# Danio rerio eif3i, Eukaryotic translation initiation factor 3 subunit I

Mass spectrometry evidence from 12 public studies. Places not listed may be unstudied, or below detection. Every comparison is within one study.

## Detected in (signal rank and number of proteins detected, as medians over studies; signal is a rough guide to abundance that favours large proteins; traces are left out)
  retina [#300 of 1300 (1 study)]
  embryo [#780 of 5700 (2 studies, 730 to 840)]
  larva [#750 of 3500 (2 studies, 360 to 1100)]
  liver [#1100 of 5200 (1 study)]
  larval trunk [#1200 of 5700 (1 study)]
  endothelial cells [#810 of 2000 (1 study)]
  atrium [#1400 of 5300 (1 study)]
  PAC2 cells [#1500 of 6400 (1 study)]
  sperm [#1400 of 4700 (1 study)]
  ventricle [#1600 of 5000 (1 study)]
  eye [#1300 of 2700 (1 study)]